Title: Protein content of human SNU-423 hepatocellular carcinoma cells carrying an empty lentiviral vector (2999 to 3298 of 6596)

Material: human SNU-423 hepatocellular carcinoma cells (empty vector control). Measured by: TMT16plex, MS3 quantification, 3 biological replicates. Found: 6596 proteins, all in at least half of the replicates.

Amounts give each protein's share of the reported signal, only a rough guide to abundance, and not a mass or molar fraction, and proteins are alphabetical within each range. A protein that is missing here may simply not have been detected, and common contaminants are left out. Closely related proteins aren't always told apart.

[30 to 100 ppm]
gene	accession	protein
A1CF	Q9NQ94	APOBEC1 complementation factor
ABAT	P80404	4-aminobutyrate aminotransferase, mitochondrial
ABCB1	P08183	ATP-dependent translocase ABCB1
ABCC4	O15439	ATP-binding cassette sub-family C member 4
ABCF3	Q9NUQ8	ATP-binding cassette sub-family F member 3
ABHD11	Q8NFV4	sn-1-specific diacylglycerol lipase ABHD11
ABHD16A	O95870	Phosphatidylserine lipase ABHD16A
ABI1	Q8IZP0	Abl interactor 1
ABR	Q12979	Active breakpoint cluster region-related protein
ACADS	P16219	Short-chain specific acyl-CoA dehydrogenase, mitochondrial
ACBD6	Q9BR61	Acyl-CoA-binding domain-containing protein 6
ACOT8	O14734	Acyl-coenzyme A thioesterase 8
ACOX3	O15254	Peroxisomal acyl-coenzyme A oxidase 3
ACY1	Q03154	Aminoacylase-1
ACYP1	P07311	Acylphosphatase-1
ADPRS	Q9NX46	ADP-ribosylhydrolase ARH3
AFAP1	Q8N556	Actin filament-associated protein 1
AKAP17A	Q02040	A-kinase anchor protein 17A
ALG13	Q9NP73	UDP-N-acetylglucosamine transferase subunit ALG13
ALG2	Q9H553	Alpha-1,3/1,6-mannosyltransferase ALG2
ANP32E	Q9BTT0	Acidic leucine-rich nuclear phosphoprotein 32 family member E
ARL3	P36405	ADP-ribosylation factor-like protein 3
ARMC6	Q6NXE6	Armadillo repeat-containing protein 6
ARMC9	Q7Z3E5	LisH domain-containing protein ARMC9
ASAH1	Q13510	Acid ceramidase
ASCC2	Q9H1I8	Activating signal cointegrator 1 complex subunit 2
ATL2	Q8NHH9	Atlastin-2
ATP6AP2	O75787	Renin receptor
BCL2L13	Q9BXK5	Bcl-2-like protein 13
BID	P55957	BH3-interacting domain death agonist
BRCC3	P46736	Lys-63-specific deubiquitinase BRCC36
BUB1B	O60566	Mitotic checkpoint serine/threonine-protein kinase BUB1 beta
C1GALT1C1	Q96EU7	C1GALT1-specific chaperone 1
C2CD5	Q86YS7	C2 domain-containing protein 5
CARD19	Q96LW7	Caspase recruitment domain-containing protein 19
CASP1	P29466	Caspase-1
CASP4	P49662	Caspase-4
CCNB1	P14635	G2/mitotic-specific cyclin-B1
CD47	Q08722	Leukocyte surface antigen CD47
CDK12	Q9NYV4	Cyclin-dependent kinase 12
CDKN2AIP	Q9NXV6	CDKN2A-interacting protein
CEP41	Q9BYV8	Centrosomal protein of 41 kDa
CFDP1	Q9UEE9	Craniofacial development protein 1
CHAF1B	Q13112	Chromatin assembly factor 1 subunit B
CHDH	Q8NE62	Choline dehydrogenase, mitochondrial
CHMP3	Q9Y3E7	Charged multivesicular body protein 3
CKB	P12277	Creatine kinase B-type
CLTCL1	P53675	Clathrin heavy chain 2
CNOT3	O75175	CCR4-NOT transcription complex subunit 3
COL18A1	P39060	Collagen alpha-1(XVIII) chain
COL5A1	P20908	Collagen alpha-1(V) chain
COL6A1	P12109	Collagen alpha-1(VI) chain
COPS7B	Q9H9Q2	COP9 signalosome complex subunit 7b
COX15	Q7KZN9	Heme A synthase COX15
CSK	P41240	Tyrosine-protein kinase CSK
CSTF2T	Q9H0L4	Cleavage stimulation factor subunit 2 tau variant
CTSS	P25774	Cathepsin S
CWC15	Q9P013	Spliceosome-associated protein CWC15 homolog
DBI	P07108	Acyl-CoA-binding protein
DBR1	Q9UK59	Lariat debranching enzyme
DCDC2	Q9UHG0	Doublecortin domain-containing protein 2
DCTN3	O75935	Dynactin subunit 3
DCTPP1	Q9H773	dCTP pyrophosphatase 1
DCUN1D5	Q9BTE7	DCN1-like protein 5
DDI2	Q5TDH0	Protein DDI1 homolog 2
DNAJA3	Q96EY1	DnaJ homolog subfamily A member 3, mitochondrial
DNAJC5	Q9H3Z4	DnaJ homolog subfamily C member 5
DPM1	O60762	Dolichol-phosphate mannosyltransferase subunit 1
DUS3L	Q96G46	tRNA-dihydrouridine(47) synthase [NAD(P)(+)]-like
DUSP3	P51452	Dual specificity protein phosphatase 3
DVL2	O14641	Segment polarity protein dishevelled homolog DVL-2
ECT2	Q9H8V3	Protein ECT2
EDEM3	Q9BZQ6	ER degradation-enhancing alpha-mannosidase-like protein 3
EEFSEC	P57772	Selenocysteine-specific elongation factor
EIF2B4	Q9UI10	Translation initiation factor eIF2B subunit delta
EIF2D	P41214	Eukaryotic translation initiation factor 2D
ENPP1	P22413	Ectonucleotide pyrophosphatase/phosphodiesterase family member 1
ERCC4	Q92889	DNA repair endonuclease XPF
ERMP1	Q7Z2K6	Endoplasmic reticulum metallopeptidase 1
EXOSC4	Q9NPD3	Exosome complex component RRP41
EXOSC9	Q06265	Exosome complex component RRP45
FAM120B	Q96EK7	Constitutive coactivator of peroxisome proliferator-activated receptor gamma
FANCI	Q9NVI1	Fanconi anemia group I protein
FAU	P62861	Ubiquitin-like FUBI-ribosomal protein eS30 fusion protein
FIBP	O43427	Acidic fibroblast growth factor intracellular-binding protein
FILIP1L	Q4L180	Filamin A-interacting protein 1-like
FN3KRP	Q9HA64	Ketosamine-3-kinase
FNBP1L	Q5T0N5	Formin-binding protein 1-like
FOCAD	Q5VW36	Focadhesin
FRG1	Q14331	Protein FRG1
FSTL1	Q12841	Follistatin-related protein 1
FUCA2	Q9BTY2	Plasma alpha-L-fucosidase
GCC1	Q96CN9	GRIP and coiled-coil domain-containing protein 1
GFUS	Q13630	GDP-L-fucose synthase
GGA1	Q9UJY5	ADP-ribosylation factor-binding protein GGA1
GINS3	Q9BRX5	DNA replication complex GINS protein PSF3
GINS4	Q9BRT9	DNA replication complex GINS protein SLD5
GM2A	P17900	Ganglioside GM2 activator
GNB1	P62873	Guanine nucleotide-binding protein G(I)/G(S)/G(T) subunit beta-1
GNG12	Q9UBI6	Guanine nucleotide-binding protein G(I)/G(S)/G(O) subunit gamma-12
GPATCH4	Q5T3I0	G patch domain-containing protein 4
GSK3A	P49840	Glycogen synthase kinase-3 alpha
GYS1	P13807	Glycogen [starch] synthase, muscle
H1-4	P10412	Histone H1.4
HACL1	Q9UJ83	2-hydroxyacyl-CoA lyase 1
HADH	Q16836	Hydroxyacyl-coenzyme A dehydrogenase, mitochondrial
HDGFL3	Q9Y3E1	Hepatoma-derived growth factor-related protein 3
HIF1AN	Q9NWT6	Hypoxia-inducible factor 1-alpha inhibitor
HIRIP3	Q9BW71	HIRA-interacting protein 3
HPCAL1	P37235	Hippocalcin-like protein 1
HPS6	Q86YV9	BLOC-2 complex member HPS6
HSCB	Q8IWL3	Iron-sulfur cluster co-chaperone protein HscB
HSD17B11	Q8NBQ5	Estradiol 17-beta-dehydrogenase 11
HSPA1L	P34931	Heat shock 70 kDa protein 1-like
HSPBP1	Q9NZL4	Hsp70-binding protein 1
IKBKG	Q9Y6K9	NF-kappa-B essential modulator
INTS7	Q9NVH2	Integrator complex subunit 7
ISY1	Q9ULR0	Pre-mRNA-splicing factor ISY1 homolog
ITGA7	Q13683	Integrin alpha-7
KDM5C	P41229	Lysine-specific demethylase 5C
KGD4	P82909	Alpha-ketoglutarate dehydrogenase component 4
KLC4	Q9NSK0	Kinesin light chain 4
LANCL1	O43813	Glutathione S-transferase LANCL1
LDLR	P01130	Low-density lipoprotein receptor
LIG1	P18858	DNA ligase 1
LLGL2	Q6P1M3	LLGL scribble cell polarity complex component 2
LNPK	Q9C0E8	Endoplasmic reticulum junction formation protein lunapark
LRWD1	Q9UFC0	Leucine-rich repeat and WD repeat-containing protein 1
LSM6	P62312	U6 snRNA-associated Sm-like protein LSm6
LZIC	Q8WZA0	Protein LZIC
MAP7	Q14244	Ensconsin
MAPKAPK2	P49137	MAP kinase-activated protein kinase 2
MBD2	Q9UBB5	Methyl-CpG-binding domain protein 2
MCU	Q8NE86	Calcium uniporter protein, mitochondrial
MED16	Q9Y2X0	Mediator of RNA polymerase II transcription subunit 16
MFAP1	P55081	Microfibrillar-associated protein 1
MGA	Q8IWI9	MAX gene-associated protein
MIA2	Q96PC5	Melanoma inhibitory activity protein 2
MIB1	Q86YT6	E3 ubiquitin-protein ligase MIB1
MICALL1	Q8N3F8	MICAL-like protein 1
MICU1	Q9BPX6	Calcium uptake protein 1, mitochondrial
MINK1	Q8N4C8	Misshapen-like kinase 1
MINPP1	Q9UNW1	Multiple inositol polyphosphate phosphatase 1
MKLN1	Q9UL63	Muskelin
MPHOSPH8	Q99549	M-phase phosphoprotein 8
MRPL1	Q9BYD6	Large ribosomal subunit protein uL1m
MRPL19	P49406	Large ribosomal subunit protein bL19m
MRPL2	Q5T653	Large ribosomal subunit protein uL2m
MRPS2	Q9Y399	Small ribosomal subunit protein uS2m
MRPS30	Q9NP92	Large ribosomal subunit protein mL65
MRPS31	Q92665	Small ribosomal subunit protein mS31
MSH3	P20585	DNA mismatch repair protein Msh3
MTCL1	Q9Y4B5	Microtubule cross-linking factor 1
MTX2	O75431	Metaxin-2
MVD	P53602	Diphosphomevalonate decarboxylase
MYEF2	Q9P2K5	Myelin expression factor 2
MYL6B	P14649	Myosin light chain 6B
NAA16	Q6N069	N-alpha-acetyltransferase 16, NatA auxiliary subunit
NAA35	Q5VZE5	N-alpha-acetyltransferase 35, NatC auxiliary subunit
NCBP3	Q53F19	Nuclear cap-binding protein subunit 3
NCSTN	Q92542	Nicastrin
NDUFA8	P51970	NADH dehydrogenase [ubiquinone] 1 alpha subcomplex subunit 8
NDUFB10	O96000	NADH dehydrogenase [ubiquinone] 1 beta subcomplex subunit 10
NDUFB3	O43676	NADH dehydrogenase [ubiquinone] 1 beta subcomplex subunit 3
NEDD4L	Q96PU5	E3 ubiquitin-protein ligase NEDD4-like
NEDD8	Q15843	Ubiquitin-like protein NEDD8
NEK7	Q8TDX7	Serine/threonine-protein kinase Nek7
NELFCD	Q8IXH7	Negative elongation factor C/D
NFX1	Q12986	Transcriptional repressor NF-X1
NFYC	Q13952	Nuclear transcription factor Y subunit gamma
NHS	Q6T4R5	Actin remodeling regulator NHS
NIPSNAP3A	Q9UFN0	Protein NipSnap homolog 3A
NOA1	Q8NC60	Nitric oxide-associated protein 1
NQO2	P16083	Ribosyldihydronicotinamide dehydrogenase [quinone]
NSL1	Q96IY1	Kinetochore-associated protein NSL1 homolog
NT5E	P21589	5'-nucleotidase
NUP42	O15504	Nucleoporin NUP42
PCNP	Q8WW12	PEST proteolytic signal-containing nuclear protein
PDPR	Q8NCN5	Pyruvate dehydrogenase phosphatase regulatory subunit, mitochondrial
PDZK1	Q5T2W1	Na(+)/H(+) exchange regulatory cofactor NHE-RF3
PEX11B	O96011	Peroxisomal membrane protein 11B
PGGT1B	P53609	Geranylgeranyl transferase type-1 subunit beta
PHF2	O75151	Lysine-specific demethylase PHF2
PHLDA1	Q8WV24	Pleckstrin homology-like domain family A member 1
PHLDB1	Q86UU1	Pleckstrin homology-like domain family B member 1
PIR	O00625	Pirin
PKP2	Q99959	Plakophilin-2
PNISR	Q8TF01	Arginine/serine-rich protein PNISR
POLE	Q07864	DNA polymerase epsilon catalytic subunit A
POLR1B	Q9H9Y6	DNA-directed RNA polymerase I subunit RPA2
POLR2E	P19388	DNA-directed RNA polymerases I, II, and III subunit RPABC1
POLR3A	O14802	DNA-directed RNA polymerase III subunit RPC1
PPIG	Q13427	Peptidyl-prolyl cis-trans isomerase G
PPIH	O43447	Peptidyl-prolyl cis-trans isomerase H
PPIL3	Q9H2H8	Peptidyl-prolyl cis-trans isomerase-like 3
PPM1A	P35813	Protein phosphatase 1A
PPP1CB	P62140	Serine/threonine-protein phosphatase PP1-beta catalytic subunit
PPP1R9B	Q96SB3	Neurabin-2
PPT1	P50897	Palmitoyl-protein thioesterase 1
PRC1	O43663	Protein regulator of cytokinesis 1
PRKCI	P41743	Protein kinase C iota type
PRRC1	Q96M27	Protein PRRC1
Q6ZSR9	Q6ZSR9	Uncharacterized protein FLJ45252
QRICH1	Q2TAL8	Transcriptional regulator QRICH1
QSOX2	Q6ZRP7	Sulfhydryl oxidase 2
QTRT1	Q9BXR0	Queuine tRNA-ribosyltransferase catalytic subunit 1
RAB8A	P61006	Ras-related protein Rab-8A
RABGEF1	Q9UJ41	Rab5 GDP/GTP exchange factor
RABGGTB	P53611	Geranylgeranyl transferase type-2 subunit beta
RBM33	Q96EV2	RNA-binding protein 33
RBM42	Q9BTD8	RNA-binding protein 42
RBMS2	Q15434	RNA-binding motif, single-stranded-interacting protein 2
RBPJ	Q06330	Recombining binding protein suppressor of hairless
REEP3	Q6NUK4	Receptor expression-enhancing protein 3
RIN1	Q13671	Ras and Rab interactor 1
RIOX1	Q9H6W3	Ribosomal oxygenase 1
RNGTT	O60942	mRNA-capping enzyme
RNPS1	Q15287	RNA-binding protein with serine-rich domain 1
RPL36	Q9Y3U8	Large ribosomal subunit protein eL36
RPP40	O75818	Ribonuclease P protein subunit p40
RPTOR	Q8N122	Regulatory-associated protein of mTOR
RREB1	Q92766	Ras-responsive element-binding protein 1
RRP7A	Q9Y3A4	Ribosomal RNA-processing protein 7 homolog A
RUNX2	Q13950	Runt-related transcription factor 2
SACS	Q9NZJ4	Sacsin
SARDH	Q9UL12	Sarcosine dehydrogenase, mitochondrial
SCAF1	Q9H7N4	Splicing factor, arginine/serine-rich 19
SCAMP2	O15127	Secretory carrier-associated membrane protein 2
SDSL	Q96GA7	Serine dehydratase-like
SEC14L2	O76054	SEC14-like protein 2
SEPHS1	P49903	Selenide, water dikinase 1
SEPTIN8	Q92599	Septin-8
SHCBP1	Q8NEM2	SHC SH2 domain-binding protein 1
SIRPA	P78324	Tyrosine-protein phosphatase non-receptor type substrate 1
SLC16A2	P36021	Monocarboxylate transporter 8
SLC7A5	Q01650	Large neutral amino acids transporter small subunit 1
SLX9	Q9NSI2	Ribosome biogenesis protein SLX9 homolog
SMC6	Q96SB8	Structural maintenance of chromosomes protein 6
SNAPIN	O95295	SNARE-associated protein Snapin
SNF8	Q96H20	Vacuolar-sorting protein SNF8
SNRPC	P09234	U1 small nuclear ribonucleoprotein C
SNX27	Q96L92	Sorting nexin-27
SOWAHC	Q53LP3	Ankyrin repeat domain-containing protein SOWAHC
SP3	Q02447	Transcription factor Sp3
SPAG7	O75391	Sperm-associated antigen 7
SPCS3	P61009	Signal peptidase complex subunit 3
SPR	P35270	Sepiapterin reductase
SPTBN2	O15020	Spectrin beta chain, non-erythrocytic 2
SSR3	Q9UNL2	Translocon-associated protein subunit gamma
STAM	Q92783	Signal transducing adapter molecule 1
STRN3	Q13033	Striatin-3
SUMO2	P61956	Small ubiquitin-related modifier 2
SURF6	O75683	Surfeit locus protein 6
TAF7	Q15545	Transcription initiation factor TFIID subunit 7
TANC1	Q9C0D5	Protein TANC1
TAOK3	Q9H2K8	Serine/threonine-protein kinase TAO3
TAX1BP1	Q86VP1	Tax1-binding protein 1
TBK1	Q9UHD2	Serine/threonine-protein kinase TBK1
TCF25	Q9BQ70	Ribosome quality control complex subunit TCF25
TGFB2	P61812	Transforming growth factor beta-2 proprotein
TIA1	P31483	Cytotoxic granule associated RNA binding protein TIA1
TMED4	Q7Z7H5	Transmembrane emp24 domain-containing protein 4
TMED5	Q9Y3A6	Transmembrane emp24 domain-containing protein 5
TMED9	Q9BVK6	Transmembrane emp24 domain-containing protein 9
TNPO2	O14787	Transportin-2
TOLLIP	Q9H0E2	Toll-interacting protein
TOM1	O60784	Target of Myb1 membrane trafficking protein
TOR4A	Q9NXH8	Torsin-4A
TP53BP2	Q13625	Apoptosis-stimulating of p53 protein 2
TP53I3	Q53FA7	Quinone oxidoreductase PIG3
TRAM1	Q15629	Translocating chain-associated membrane protein 1
TRIM24	O15164	Transcription intermediary factor 1-alpha
TRIM33	Q9UPN9	E3 ubiquitin-protein ligase TRIM33
TRMT5	Q32P41	tRNA (guanine(37)-N(1))-methyltransferase
TRNT1	Q96Q11	CCA tRNA nucleotidyltransferase 1, mitochondrial
TSSC4	Q9Y5U2	U5 small nuclear ribonucleoprotein TSSC4
TXNRD2	Q9NNW7	Thioredoxin reductase 2, mitochondrial
UBE2C	O00762	Ubiquitin-conjugating enzyme E2 C
UBE2H	P62256	Ubiquitin-conjugating enzyme E2 H
UBE2V1	Q13404	Ubiquitin-conjugating enzyme E2 variant 1
UBQLN2	Q9UHD9	Ubiquilin-2
UBXN4	Q92575	UBX domain-containing protein 4
UCKL1	Q9NWZ5	Uridine-cytidine kinase-like 1
UFSP2	Q9NUQ7	Ufm1-specific protease 2
URB2	Q14146	Unhealthy ribosome biogenesis protein 2 homolog
USE1	Q9NZ43	Vesicle transport protein USE1
USP34	Q70CQ2	Ubiquitin carboxyl-terminal hydrolase 34
VAV2	P52735	Guanine nucleotide exchange factor VAV2
VPS13A	Q96RL7	Intermembrane lipid transfer protein VPS13A
VPS28	Q9UK41	Vacuolar protein sorting-associated protein 28 homolog
VPS52	Q8N1B4	Vacuolar protein sorting-associated protein 52 homolog
WDR6	Q9NNW5	tRNA (34-2'-O)-methyltransferase regulator WDR6
YJU2	Q9BW85	Splicing factor YJU2
YY1	P25490	Transcriptional repressor protein YY1
ZBTB7B	O15156	Zinc finger and BTB domain-containing protein 7B
ZC3HC1	Q86WB0	Zinc finger C3HC-type protein 1
ZMIZ2	Q8NF64	Zinc finger MIZ domain-containing protein 2
ZNF346	Q9UL40	Zinc finger protein 346
ZNF598	Q86UK7	E3 ubiquitin-protein ligase ZNF598
ZNRD2	O60232	Protein ZNRD2